Saccharomyces cerevisiae ETT1 – Enhancer of translation termination 1

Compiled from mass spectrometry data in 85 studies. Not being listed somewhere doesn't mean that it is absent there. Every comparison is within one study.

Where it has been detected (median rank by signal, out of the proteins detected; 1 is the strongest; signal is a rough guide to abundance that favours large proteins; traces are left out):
  cultured cells — no. 930 of 3200 (72 studies, middle half 710 to 1200)
  meiotic cells — no. 1200 of 2600 (1 study)
  colonies — no. 1500 of 2500 (1 study)

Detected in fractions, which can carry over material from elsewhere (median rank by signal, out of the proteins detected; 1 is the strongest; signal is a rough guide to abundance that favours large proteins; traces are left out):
  cultured cells, chromatin — no. 330 of 4300 (2 studies, 230 to 430)
  cultured cells, cytosol — no. 390 of 2600 (1 study)
  cultured cells, nucleus — no. 460 of 3400 (2 studies, 450 to 460)
  cultured cells, insoluble fraction — no. 540 of 3300 (1 study)
  cultured cells, ribosomes — no. 420 of 1900 (1 study)
  cultured cells, soluble fraction — no. 630 of 2700 (2 studies, 630 to 640)
  cultured cells, 24,000 g pellet — no. 1000 of 3400 (1 study)

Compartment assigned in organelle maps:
  nucleus — yeast cells

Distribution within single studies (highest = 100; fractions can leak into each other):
  fractions of cultured cells: whole 100, ER membranes, Rtn1 immunoisolation 57, crude membranes 49, carbonate-washed membranes 47
  fractions of cultured cells: cytosol 100, 24,000 g pellet 26, 3,000 g pellet 22, 12,000 g pellet 22, down to 78,000 g pellet 11

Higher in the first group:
  nitrogen limitation (C/N 50) vs carbon limitation — Saccharomyces cerevisiae chemostat cultures at dilution rate 0.2 per hour — 1.4x (n=2)
  Hsf1 depletion with Msn2/Msn4 deletion vs wild type, at 37 °C for 60 min — Saccharomyces cerevisiae cells — 2.4x (n=3)
  42 °C for 30 min vs 25 °C, control strain — Saccharomyces cerevisiae anchor-away strain cells — 2x (n=3)
  42 °C for 30 min vs 25 °C, Hsf1-depleted Msn2/4-deleted cells — Saccharomyces cerevisiae anchor-away strain cells — 1.6x (n=3)
  2 h recovery vs YPE growth, wild type — Saccharomyces cerevisiae cells — 1.5x (n=3)

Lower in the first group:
  tunicamycin (4 h) vs untreated — wild-type Saccharomyces cerevisiae cells grown in SCD medium — 2x (n=4)
  42 °C for 30 min vs 25 °C — soluble fraction of Saccharomyces cerevisiae cultures — 6.5x (n=6)
  46 °C for 10 min vs 25 °C — soluble fraction of Saccharomyces cerevisiae cultures — 50x (n=3)
  46 °C for 30 min vs 25 °C — soluble fraction of Saccharomyces cerevisiae cultures — quantified only in 25 °C (n=3)
  Hsf1 depletion with Msn2/Msn4 deletion vs wild type, at 42 °C for 60 min — Saccharomyces cerevisiae cells — 6.3x (n=3)
  ethanol vs glucose as carbon source, wild type — Saccharomyces cerevisiae cells — 2.7x (n=4)
  oleate vs glucose as carbon source — whole cells of Saccharomyces cerevisiae strain BY4741 — 1.7x (n=4)

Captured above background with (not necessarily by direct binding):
  GFP-Sgt1 pull-down vs GFP alone, at 30 °C — anti-GFP pull-downs from Saccharomyces cerevisiae cells expressing GFP or GFP-Sgt1 — 2.1x (n=4)
  GFP-Psf2 pull-down vs untagged control, hydroxyurea-arrested S phase — anti-GFP pull-downs from Saccharomyces cerevisiae cells — 2.1x (n=3)
  Mcm4-GFP pull-down vs untagged control, both with MMS — GFP-trap pull-downs from Saccharomyces cerevisiae W303 cells — 3x (n=3)
  V5-Pdr3 pull-down vs untagged control, both under import stress — anti-V5 pull-downs of V5-Pdr3 from W303 yeast cells vs anti-V5 pull-downs from W303 yeast cells (no V5 tag control) — quantified only in import stress (n=2)

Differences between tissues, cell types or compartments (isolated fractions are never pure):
  Elo3-isolated ER membranes vs whole cell lysate — Saccharomyces cerevisiae cells expressing Elo3 bait grown in SCD complete medium — 1.9x lower (n=3)
  Rtn1-isolated ER membranes vs whole cell lysate — Saccharomyces cerevisiae cells expressing Rtn1 bait grown in SCD complete medium — 1.7x lower (n=3)

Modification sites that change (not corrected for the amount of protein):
  S30 phosphorylation (Q08421): 8 days of starvation vs exponential growth, both untreated — Saccharomyces cerevisiae cells grown in SD medium — 13x lower (n=3)
  S30 phosphorylation (Q08421): nitrogen starvation vs exponential growth, wild type — Saccharomyces cerevisiae wild-type cells grown in synthetic dextrose complete medium — 1.6x higher (n=6)
  S33 phosphorylation (Q08421): rim15 deletion vs wild type, both treated with rapamycin for 1 h — Saccharomyces cerevisiae cells grown in synthetic dextrose complete medium — 2.3x lower (n=3)
  S33 phosphorylation (Q08421): nitrogen starvation vs exponential growth, wild type — Saccharomyces cerevisiae wild-type cells grown in synthetic dextrose complete medium — 2.4x higher (n=6)
  S41 phosphorylation (Q08421): rapamycin for 1 h vs untreated, in npr1 deletion cells — Saccharomyces cerevisiae cells grown in synthetic dextrose complete medium — 1.6x higher (n=3)
  S41 phosphorylation (Q08421): nitrogen starvation vs exponential growth, wild type — Saccharomyces cerevisiae wild-type cells grown in synthetic dextrose complete medium — 2.3x higher (n=6)
  S41 phosphorylation (Q08421): starvation vs exponential growth — Saccharomyces cerevisiae BY4741 cells — 5.8x higher (n=2)
  T34 phosphorylation (Q08421): rim15 deletion vs wild type, both treated with rapamycin for 1 h — Saccharomyces cerevisiae cells grown in synthetic dextrose complete medium — 3x lower (n=3)
  T34 phosphorylation (Q08421): rapamycin for 1 h vs untreated, in npr1 deletion cells — Saccharomyces cerevisiae cells grown in synthetic dextrose complete medium — 2.7x higher (n=3)
  T34 phosphorylation (Q08421): nitrogen starvation vs exponential growth, wild type — Saccharomyces cerevisiae wild-type cells grown in synthetic dextrose complete medium — 2.4x higher (n=6)